== ADE1 Phosphoribosylaminoimidazole-succinocarboxamide synthase, Saccharomyces cerevisiae [P27616] ==

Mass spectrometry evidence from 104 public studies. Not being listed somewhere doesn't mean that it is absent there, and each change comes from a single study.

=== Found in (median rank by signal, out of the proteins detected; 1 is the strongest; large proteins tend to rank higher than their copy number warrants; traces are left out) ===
* meiotic cells — no. 320 of 2600 (1 study)
* cultured cells — no. 380 of 2800 (94 studies, middle half 230 to 550)
* colonies — no. 540 of 2500 (1 study)
* yeast bread (Triticum aestivum with Saccharomyces cerevisiae) — no. 710 of 1400 (1 study)

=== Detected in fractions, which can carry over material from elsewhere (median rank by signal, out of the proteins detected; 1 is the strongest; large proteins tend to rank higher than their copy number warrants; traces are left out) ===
* cultured cells, soluble fraction — no. 380 of 2700 (2 studies, 180 to 580)
* cultured cells, monosome fraction F1 — no. 290 of 1000 (1 study)
* cultured cells, vacuoles — no. 400 of 1600 (2 studies, 330 to 460)
* cultured cells, cytosol — no. 540 of 2600 (1 study)
* cultured cells, mitochondria — no. 800 of 4100 (1 study)
* cultured cells, chromatin — no. 1200 of 4600 (1 study)

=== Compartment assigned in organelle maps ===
* cytosol — yeast cells

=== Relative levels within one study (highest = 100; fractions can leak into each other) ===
* fractions of cultured cells: whole 100, crude membranes 20, carbonate-washed membranes 16, ER membranes, Rtn1 immunoisolation 14
* fractions of cultured cells: cytosol 100, 3,000 g pellet 22, 1,000 g pellet 21, 6,000 g pellet 20, down to 78,000 g pellet 2

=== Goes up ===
* ymr1∆ inp53∆ mutant Saccharomyces cerevisiae cells | tryptophan-lacking vs tryptophan-containing medium, both in hydroxyurea | 1.6-fold (n=3)
* Saccharomyces cerevisiae cells | 37 °C for 60 min vs 25 °C, Hsf1-depleted Msn2/4-deleted cells | 2.6-fold (n=3)
* Saccharomyces cerevisiae cells | Hsf1 depletion with Msn2/Msn4 deletion vs wild type, at 37 °C for 60 min | 1.9-fold (n=2)
* Saccharomyces cerevisiae W303-derived yeast cells | pho81 deletion vs wild type, both under phosphate starvation | 1.6-fold (n=3)
* Saccharomyces cerevisiae W303-derived yeast cells | atg13 pho81 double deletion vs wild type, both under phosphate starvation | 1.5-fold (n=3)
* clarified lysate of Saccharomyces cerevisiae BY4742 cells from log-phase culture | desiccated and rehydrated soluble fraction vs total lysate | 1.9-fold (n=3)
* whole cells of Saccharomyces cerevisiae strain BY4741 | oleate vs glucose as carbon source | 1.6-fold (n=4)

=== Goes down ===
* sucrose gradient fractions of formaldehyde-crosslinked cytoplasmic extracts from Saccharomyces cerevisiae BY4741 cells | 0.45 mM H2O2 (15 min) vs untreated, monosome fraction | 2.3-fold (n=4)

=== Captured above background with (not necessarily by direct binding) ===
* anti-HA pull-downs from Saccharomyces cerevisiae cell lysates | HA-PUB1 mutant N pull-down vs background control pull-down | 2.2-fold (n=5)
* anti-GFP pull-downs from Saccharomyces cerevisiae rho0 cells lacking mitochondrial DNA grown in galactose medium | Hsp78-GFP pull-down vs control pull-down, both in rho0 cells | quantified only in rho0 Hsp78-GFP (n=4)

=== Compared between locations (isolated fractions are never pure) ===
* Saccharomyces cerevisiae cells expressing Elo3 bait grown in SCD complete medium | Elo3-isolated ER membranes vs whole cell lysate | 8.5-fold lower (n=3)
* Saccharomyces cerevisiae cells expressing Rtn1 bait grown in SCD complete medium | Rtn1-isolated ER membranes vs whole cell lysate | 5.8-fold lower (n=3)

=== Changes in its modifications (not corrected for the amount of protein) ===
* S128 phosphorylation (P27616): Saccharomyces cerevisiae cells grown in SD medium | 8 days of starvation vs exponential growth, both untreated | quantified only in day 8 untreated (n=3)